## Bacteroides thetaiotaomicron BT_1973 Glutamate dehydrogenase

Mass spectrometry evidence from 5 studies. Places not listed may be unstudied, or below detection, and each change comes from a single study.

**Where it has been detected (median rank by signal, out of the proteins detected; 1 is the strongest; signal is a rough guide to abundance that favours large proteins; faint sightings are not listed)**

* cultured cells — #51 of 2000 (3 studies, 8 to 300)
* cultured cells (Bacteroides thetaiotaomicron with Agathobacter rectalis) — #290 of 2000 (1 study)

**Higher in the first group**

* egg-white protein vs glucose as sole carbon source, in Bacteroides thetaiotaomicron VPI-5482 cultures in minimal medium: 25-fold (n=3)
* mucin vs glucose as sole carbon source, in Bacteroides thetaiotaomicron VPI-5482 cultures in minimal medium: 50-fold (n=3)
* soy protein vs glucose as sole carbon source, in Bacteroides thetaiotaomicron VPI-5482 cultures in minimal medium: 37-fold (n=3)
* yeast protein vs glucose as sole carbon source, in Bacteroides thetaiotaomicron VPI-5482 cultures in minimal medium: 7.9-fold (n=3)
* egg-white protein vs yeast protein as sole carbon source, in Bacteroides thetaiotaomicron VPI-5482 cultures in minimal medium: 3.1-fold (n=4)
* bamH deletion vs wild type, in total membrane fraction of Bacteroides thetaiotaomicron VPI-5482 cultured anaerobically in rich medium: 1.9-fold (n=3)

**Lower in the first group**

* BT1221 (G6PDH) deletion vs wild type, in whole cells of Bacteroides thetaiotaomicron VPI-5482: 1.6-fold (n=6)